## Myeloid-derived growth factor (MYDGF), Bos taurus

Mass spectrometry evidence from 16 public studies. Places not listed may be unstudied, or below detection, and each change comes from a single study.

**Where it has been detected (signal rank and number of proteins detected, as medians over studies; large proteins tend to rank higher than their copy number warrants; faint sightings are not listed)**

• soft palate epithelial cells (Bos taurus with Foot-and-mouth disease virus)  #150 of 2400 (1 study)
• myoblasts  #370 of 4800 (1 study)
• testis  #700 of 4400 (1 study)
• cumulus cells  #510 of 2100 (1 study)
• oocytes  #320 of 700 (2 studies, 250 to 400)
• 4-6 cell embryo  #500 of 1600 (1 study)
• liver  #360 of 720 (1 study)
• corpus luteum  #560 of 1700 (1 study)
• rumen wall  #330 of 560 (1 study)
• anterior pituitary  #1000 of 3800 (1 study)
• granulosa cells  #1100 of 4100 (1 study)
• 8-12 cell embryo  #920 of 1600 (1 study)
• submandibular gland  #1300 of 3100 (1 study)
• rumen epithelium  #1300 of 3000 (1 study)
• kidney  #2200 of 5200 (1 study)
• blastocyst  #1600 of 2300 (1 study)
• arcuate nucleus  #2500 of 4300 (1 study)